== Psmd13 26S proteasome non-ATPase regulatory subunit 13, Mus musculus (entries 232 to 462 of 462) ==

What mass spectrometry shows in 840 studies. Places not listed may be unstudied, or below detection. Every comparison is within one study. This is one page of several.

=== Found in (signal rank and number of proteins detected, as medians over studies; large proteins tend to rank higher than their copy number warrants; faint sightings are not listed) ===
thalamus	rank 1400 of 8800 (1 study)
heart left ventricle	rank 770 of 2900 (7 studies, 490 to 920)
cerebral cortex	rank 980 of 4500 (15 studies, middle half 860 to 1200)
visceral adipose tissue	rank 1200 of 6300 (2 studies, 860 to 1500)
naive CD8+ T cells	rank 1000 of 4700 (2 studies)
cornea	rank 470 of 1000 (2 studies, 220 to 720)
epididymal white adipose tissue	rank 1100 of 5500 (4 studies, 510 to 1300)
monocytic MDSCs	rank 640 of 1900 (1 study)
adipose tissue	rank 1200 of 6500 (1 study)
late 2-cell embryo	rank 1100 of 5200 (2 studies, 910 to 1300)
lung adenocarcinoma cells	rank 1100 of 5500 (1 study)
right atrium	rank 1100 of 5500 (2 studies, 840 to 1400)
bone marrow monocytes	rank 970 of 4100 (1 study)
type II pneumocytes	rank 610 of 1600 (1 study)
brain	rank 1000 of 4400 (45 studies, middle half 790 to 1200)
cerebellum	rank 1000 of 4500 (10 studies, middle half 860 to 1100)
late 1-cell embryo	rank 1100 of 5200 (2 studies, 960 to 1300)
brain endothelial cells	rank 940 of 3700 (6 studies, 510 to 1600)
mast cells	rank 1300 of 6600 (1 study)
large intestine	rank 1300 of 7300 (1 study)
sciatic nerve	rank 1200 of 5500 (6 studies, 460 to 2100)
striatum	rank 1200 of 5400 (8 studies, middle half 1100 to 1300)
orthotopic ovarian tumor	rank 480 of 930 (1 study)
left atrium	rank 1200 of 5300 (2 studies, 810 to 1500)
cortical GFP-negative cells	rank 1000 of 3900 (2 studies, 360 to 1700)
subcutaneous white adipose tissue	rank 1300 of 6100 (3 studies, 930 to 1300)
skeletal muscle	rank 920 of 3300 (15 studies, middle half 780 to 1000)
muscle-tendon junction	rank 940 of 3400 (1 study)
8-cell embryo	rank 700 of 1900 (4 studies, 640 to 970)
splenic CD4+ T cells	rank 660 of 1700 (1 study)
cecum	rank 1000 of 4200 (1 study)
heart	rank 990 of 3700 (31 studies, middle half 810 to 1200)
cardiomyocytes	rank 690 of 1800 (3 studies, 680 to 940)
quadriceps muscle	rank 920 of 3100 (3 studies, 870 to 1100)
bone marrow-derived macrophages (Mus musculus with Mycobacterium avium)	rank 760 of 2100 (1 study)
EpH4 cells	rank 700 of 1800 (1 study)
2-cell embryo	rank 720 of 1800 (2 studies, 670 to 770)
Paneth cells	rank 1100 of 4600 (1 study)
fetal liver HSPCs	rank 1000 of 3800 (1 study)
hippocampus	rank 1100 of 4300 (42 studies, middle half 860 to 1300)
colon epithelium (Mus musculus with Citrobacter rodentium)	rank 1300 of 6300 (1 study)
tear fluid	rank 610 of 1300 (2 studies, 490 to 730)
primary hepatocytes	rank 1200 of 4900 (2 studies, 930 to 1500)
brown adipose tissue	rank 1100 of 3800 (12 studies, middle half 940 to 1200)
hippocampal slice culture	rank 720 of 1800 (1 study)
oocytes	rank 780 of 2000 (7 studies, 380 to 970)
KP-1 cells	rank 1000 of 3600 (1 study)
liver endothelial cells	rank 1100 of 4100 (1 study)
mesangial cells	rank 1000 of 3500 (1 study)
glomerular endothelial cells	rank 1100 of 4000 (1 study)
aorta	rank 1100 of 4000 (4 studies, 870 to 1400)
corpus callosum	rank 1300 of 5100 (2 studies, 1200 to 1300)
Pfa1 embryonic fibroblasts	rank 780 of 1900 (1 study)
tibialis anterior muscle	rank 790 of 2000 (3 studies, 580 to 830)
Paneth cells (Mus musculus with Salmonella enterica)	rank 1200 of 4600 (1 study)
metaphase II oocytes	rank 730 of 1600 (1 study)
1-cell embryo	rank 810 of 2000 (2 studies, 710 to 910)
4-cell embryo	rank 760 of 1700 (4 studies, 600 to 1100)
suprachiasmatic nucleus	rank 710 of 1500 (1 study)
hypothalamus	rank 1200 of 3900 (9 studies, middle half 950 to 1400)
tendon	rank 1100 of 3600 (1 study)
retina	rank 1000 of 3000 (14 studies, middle half 890 to 1100)
medial prefrontal cortex	rank 920 of 2400 (1 study)
ear dermis	rank 850 of 2000 (1 study)
hepatoma cells	rank 1800 of 8600 (1 study)
spinal cord	rank 1100 of 3300 (5 studies, 990 to 1300)
cone photoreceptors	rank 640 of 1100 (1 study)
frontal cortex	rank 1300 of 4200 (3 studies, 850 to 2600)
olfactory bulb	rank 1200 of 3600 (3 studies, 530 to 2200)
ventral tegmental area	rank 1100 of 3200 (1 study)
blood plasma	rank 970 of 2400 (1 study)
full-grown oocytes	rank 1100 of 3200 (2 studies, 1100 to 1200)
intestinal epithelial cells	rank 1700 of 7300 (1 study)
circle of Willis	rank 1300 of 4000 (1 study)
intestine	rank 1600 of 6000 (4 studies, 790 to 1900)
pulmonary artery smooth muscle cells	rank 990 of 2200 (1 study)
E0771 cells	rank 1600 of 6000 (1 study)
aortic arch	rank 940 of 1900 (2 studies, 800 to 1100)
naive CD4+ T cells	rank 1300 of 3500 (4 studies, 540 to 2400)
brainstem	rank 1500 of 5000 (2 studies, 1400 to 1600)
glomerulus	rank 1400 of 4200 (5 studies, 750 to 3300)
back skin dermis	rank 960 of 1900 (1 study)
cochlea	rank 790 of 1300 (1 study)
ascites	rank 880 of 1500 (2 studies, 710 to 1100)
small intestine epithelium	rank 1500 of 4200 (2 studies, 1000 to 2000)
kidney (Mus musculus with Mouse kidney parvovirus)	rank 1100 of 2100 (1 study)
heart infarct border zone	rank 1300 of 2900 (1 study)
kidney cortex	rank 990 of 1700 (1 study)
nucleus accumbens	rank 1100 of 1900 (3 studies, 1000 to 1300)
cecal submucosal edema	rank 1200 of 2100 (1 study)
cerebrospinal fluid	rank 1300 of 2800 (1 study)
oocytes and preimplantation embryos	rank 1400 of 2600 (1 study)
ventral mesencephalon	rank 1000 of 1500 (1 study)
cerebral microvessels	rank 1300 of 2300 (1 study)
medial forebrain bundle	rank 1000 of 1500 (1 study)
dentate gyrus	rank 1700 of 3800 (2 studies, 1600 to 1800)
superior mesenteric artery	rank 1400 of 2400 (1 study)
induced regulatory T cells	rank 1700 of 3800 (1 study)
cardiac endothelial cells	rank 1400 of 2100 (1 study)
motor cortex	rank 1400 of 2100 (1 study)
abscess interface (Mus musculus with Staphylococcus aureus)	rank 1500 of 2200 (1 study)
liver-recruited macrophages	rank 2200 of 4600 (1 study)
aortic root	rank 1700 of 2400 (1 study)
lineage-negative bone marrow cells	rank 2300 of 4000 (1 study)
mammary xenograft tumor (Homo sapiens with Mus musculus)	rank 3700 of 8100 (1 study)

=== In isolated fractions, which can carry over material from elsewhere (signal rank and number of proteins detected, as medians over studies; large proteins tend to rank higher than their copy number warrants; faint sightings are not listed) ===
C2C12 cells, nucleus	rank 140 of 5800 (1 study)
small intestinal epithelial cells, cytosol	rank 190 of 4900 (1 study)
neocortex, 80S ribosomes	rank 140 of 2200 (1 study)
macrophages, ribosomes	rank 120 of 1400 (1 study)
mesothelial cells, cytosol	rank 240 of 4200 (1 study)
stem cells, chromatin	rank 270 of 4300 (1 study)
SCLC cells, extracellular vesicles	rank 200 of 2300 (1 study)
embryonic tissues, ribosomes	rank 110 of 570 (1 study)
embryonic stem cells, cytosol	rank 290 of 3300 (1 study)
gastrocnemius muscle, soluble fraction	rank 340 of 4300 (1 study)
embryonic stem cells, ribosome pellet	rank 150 of 730 (1 study)
liver, extracellular vesicles	rank 210 of 1400 (1 study)
J774 macrophages, light membranes	rank 330 of 3100 (1 study)
C2C12 cells, cytoplasm	rank 500 of 6900 (1 study)
hepatic stellate cells, cytosol	rank 340 of 3100 (1 study)
hippocampus, cytosol	rank 540 of 7800 (1 study)
cerebral cortex, cytosol	rank 560 of 8200 (1 study)
embryonic stem cells, ribosome-associated proteins	rank 170 of 730 (1 study)
heart left ventricle, soluble fraction	rank 390 of 3800 (1 study)
MH-S cells, extracellular vesicles	rank 440 of 4300 (1 study)
pancreas, soluble fraction	rank 440 of 4000 (1 study)
bone marrow, cytoplasm	rank 620 of 7300 (1 study)
dermal microvascular endothelial cells, extracellular vesicles	rank 430 of 3300 (1 study)
neocortex, polysomes	rank 330 of 2000 (1 study)
retina, membranes	rank 490 of 4200 (1 study)
embryonic fibroblasts, cytoplasm	rank 340 of 2000 (1 study)
brain microvessels, microvascular fragments	rank 760 of 9100 (1 study)
skeletal muscle, cytosol	rank 320 of 1500 (1 study)
lung, extracellular vesicles	rank 510 of 3600 (1 study)
primary myoblasts, cytoplasm	rank 520 of 3800 (1 study)
astrocytes, culture medium	rank 500 of 3400 (1 study)
cortical neuron soma, soma	rank 650 of 5800 (1 study)
liver, cytoplasm	rank 700 of 6600 (1 study)
lung, nuclear extract	rank 770 of 7400 (1 study)
brain endothelial cells, extracellular vesicles	rank 640 of 4900 (1 study)
mesothelial cells, membranes	rank 710 of 6000 (1 study)
small intestinal epithelial cells, membranes	rank 730 of 6400 (1 study)
pancreatic cancer cells, culture medium	rank 490 of 2800 (1 study)
cortical neurons, membranes	rank 410 of 1900 (1 study)
cortical cultures, culture medium (Mus musculus with Human alphaherpesvirus 1)	rank 480 of 2600 (1 study)
bone marrow-derived macrophages, culture medium	rank 340 of 1200 (1 study)
skeletal muscle, soluble fraction	rank 540 of 3100 (1 study)
embryonic stem cells, nucleus	rank 660 of 4200 (3 studies, 280 to 1800)
embryonic fibroblasts, membranes	rank 640 of 3700 (1 study)
bone marrow neutrophils, neutrophil extracellular traps	rank 720 of 4600 (1 study)
cortical neuron neurites, neurites	rank 720 of 4500 (1 study)
brain endothelial cells, culture medium	rank 490 of 2000 (1 study)
testis, 80S ribosomes	rank 400 of 1400 (1 study)
T-cell blasts, exosomes	rank 650 of 3100 (1 study)
cortical cultures, culture medium	rank 590 of 2500 (1 study)
liver, nuclear extract	rank 970 of 6500 (1 study)
bone marrow neutrophils, neutrophil extracellular traps (Mus musculus with SFTS virus)	rank 800 of 4200 (1 study)
liver, membranes	rank 740 of 3500 (1 study)
T-cell blasts, T-cell immunological synaptosomes	rank 750 of 3300 (1 study)
heart, membranes	rank 670 of 2700 (1 study)
liver, post-nuclear supernatant	rank 810 of 3800 (1 study)
gonadal white adipocytes, culture medium	rank 1100 of 6900 (1 study)
iKras PDAC cells, OOPS organic phase	rank 760 of 2800 (1 study)
striatum synaptosomes, synaptosomes	rank 740 of 2500 (1 study)
retina photoreceptor segments, photoreceptor segments	rank 810 of 3000 (1 study)
9091 pancreatic cancer cells, culture medium	rank 770 of 2700 (1 study)
liver, nucleus	rank 780 of 2800 (1 study)
epiblast stem cells, chromatin	rank 930 of 4000 (1 study)
kidney, nuclear extract	rank 1300 of 7200 (1 study)
cerebral cortex, synaptosomes	rank 1200 of 6400 (2 studies, 1200 to 1300)
frontal cortex, synaptosomes	rank 850 of 3000 (1 study)
cerebral cortex, synaptoneurosomes	rank 1500 of 8600 (1 study)
hippocampus, synaptosomes	rank 1300 of 6400 (2 studies, 1300 to 1400)
cancer-associated fibroblasts, culture medium	rank 960 of 3400 (1 study)
embryonic stem cells, chromatin	rank 1300 of 5700 (2 studies, 850 to 1700)
brain, extracellular vesicles	rank 1100 of 3700 (1 study)
brain, membranes	rank 1300 of 4600 (1 study)
early differentiated embryonic stem cells, chromatin	rank 1200 of 4200 (1 study)
striatum, synaptosomes	rank 2200 of 7800 (1 study)
bone marrow, membranes	rank 2300 of 8500 (1 study)

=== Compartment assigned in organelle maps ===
proteasome	kidney, liver, tibialis anterior muscle, E14TG2a cells

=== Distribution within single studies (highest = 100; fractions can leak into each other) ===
blastocyst 100, morula 46, 2-cell embryo 33, germinal vesicle oocytes 33, down to 4-cell embryo 31
liver 100, brain 66, kidney 45
thymus 100, spleen 76, lung 31, kidney 13
blastocyst 100, morula 72, 8-cell embryo 67, 4-cell embryo 55, down to late 1-cell embryo 45
liver 100, kidney 63, brain 53
paw skin 100, dorsal root ganglion 65, dorsal spinal cord 58, sciatic nerve 49
fractions of neural stem cells: cytosol 100, whole 55, nucleus 16
fractions of 4T1 cells: small extracellular vesicles 100, large extracellular vesicles 96, blebbisomes 77, 2800 g pellet 71, down to motile vesicles 7

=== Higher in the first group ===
high-fat diet vs regular chow diet, 6 months — aorta of Ldlr-deficient mice — 2× (n=4)
activated vs naive — primary B cells from mouse lymph nodes — 2× (n=3)
TLR9 ligand added vs none, in wild-type B cells stimulated with anti-IgM and anti-CD40 — splenic CD23+ B cells from mice, purified and stimulated in vitro — 1.4× (n=4)
TLR9 ligand added vs none, in Rock1 knockout B cells stimulated with anti-IgM and anti-CD40 — splenic CD23+ B cells from mice, purified and stimulated in vitro — 1.5× (n=4)
anti-IgM (40 h) vs naive — B cells purified from lymph nodes of adult C57BL/6 mice — 1.5× (n=3)
anti-IgM + anti-CD40 (40 h) vs naive — B cells purified from lymph nodes of adult C57BL/6 mice — 1.5× (n=3)
blastocyst vs full-grown oocyte — blastocysts from C57BL/6J female x PWK/PhJ male mice, cultured in vitro from 8-cell embryos vs full-grown oocytes of C57BL/6J female mice — 2.2× (n=2)
Bud23 knockout (Mck-Cre) vs Cre-negative littermate control — hearts of 26-day-old Bud23 fl/fl mice — 1.6× (n=3)
hepatocyte-specific Atg7 knockout vs control — cytoplasmic fraction of livers from 3-month-old C57BL/6 mice — 1.5×
8F mini-oocytes (day 21) vs in vivo fully grown oocytes — oocyte-like cells (mini-oocytes) induced in culture from mouse embryonic stem cells vs fully grown oocytes collected from ovaries of mice — 1.8× (n=3)

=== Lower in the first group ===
4 weeks vs 1 week of age — brain of C57BL/6J mice — 1.5× (n=9)
12 weeks high-fat diet vs chow diet, in wild type — brown adipose tissue of mice — 1.5× (n=4)
8 weeks high-fat diet vs 8 weeks regular chow — epididymal visceral white adipose tissue of mice — 2.1× (n=5)
4 weeks high-fat diet then 4 weeks chow vs 8 weeks regular chow — epididymal visceral white adipose tissue of mice — 1.9× (n=5)
day 21 vs day 7 of osteogenic differentiation — matrix vesicles isolated from extracellular matrix of MC3T3-E1 mouse osteoblast cultures — 2.9× (n=3)
valinomycin with oleic acid vs valinomycin alone — mouse NIH-3T3 fibroblasts — 5.6× (n=3)
female vs male, in young mice — tear fluid of C57BL/6 mice — 1.6× (n=9)

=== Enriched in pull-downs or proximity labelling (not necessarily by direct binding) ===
FZD4-BioID pull-down vs GFP-BioID pull-down — streptavidin pull-downs of V5-FZD4-BioID from mouse bEnd.3 brain endothelial cells vs streptavidin pull-downs of GFP-BioID from mouse bEnd.3 brain endothelial cells — 2.5× (n=2)
AMPK-alpha pull-down vs normal IgG pull-down, after sham injury — immunoprecipitates from lysed sciatic dorsal root ganglia of adult mice — 14× (n=2)
AMPK-alpha pull-down vs normal IgG pull-down, after sciatic nerve axotomy — immunoprecipitates from lysed sciatic dorsal root ganglia of adult mice — 30× (n=2)
EU-labelled vs no-EU control, 0 h of NANOG degradation — EU-RNA click-chemistry pull-downs from mouse embryonic stem cells — quantified only in EU 0 h (n=3)
EU-labelled vs no-EU control, 2 h of NANOG degradation — EU-RNA click-chemistry pull-downs from mouse embryonic stem cells — quantified only in EU 2 h (n=3)
RACK2 pull-down vs beads without RACK2 — pull-downs with avidin beads from mouse liver lysate — 3.3× (n=2)
anti-Z-AAT immunoprecipitation in PiZ mice vs in wild-type mice — anti-human alpha-1 antitrypsin immunoprecipitates from livers of male C57BL/6J mice — quantified only in AAT IP PiZ (n=4)
R3 peptide pull-down vs A3 control peptide pull-down — pull-downs with biotinylated peptides from sciatic nerve axoplasm of mice — quantified only in R3 peptide (n=3)
R4 peptide pull-down vs N4 control peptide pull-down — pull-downs with biotinylated peptides from sciatic nerve axoplasm of mice — quantified only in R4 peptide (n=3)

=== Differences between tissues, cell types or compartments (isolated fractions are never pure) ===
MoVes vs small EVs — extracellular vesicles from mouse 4T1 breast cancer cells — 12× lower (n=3)
MoVes vs large EVs — extracellular vesicles from mouse 4T1 breast cancer cells — 15× lower (n=3)
brain capillary fraction vs whole brain lysate — Mus musculus — 2.6× lower (n=4)
GFP-positive interneurons vs GFP-negative cells, both sham — Mus musculus — 1.6× lower (n=6)
cTECs vs mTECs — Mus musculus — 1.3× higher (n=3)
heart vs skeletal muscle — Mus musculus — 1.9× lower (n=4)
kidney vs brain — Mus musculus — 1.5× lower (n=2)
left atrium vs left ventricle — heart tissue of mice — 1.6× higher (n=3)
liver vs brain — Mus musculus — 1.5× higher (n=2)
liver vs brain — Mus musculus — 1.9× higher (n=2)
lung vs kidney — Mus musculus — 2.1× higher (n=3)
lung vs liver — Mus musculus membranes — 1.5× higher (n=3)
nucleus vs whole cell input — mouse neural stem cells — 3.5× lower (n=4)
nucleus vs cytosol — mouse neural stem cells — 6.5× lower (n=4)
outer nuclear layer vs photoreceptor segments, in control mice — Mus musculus — 1.7× lower (n=6)
TIS vs parental cell lysate — Mus musculus T-cell blasts — 1.6× lower (n=3)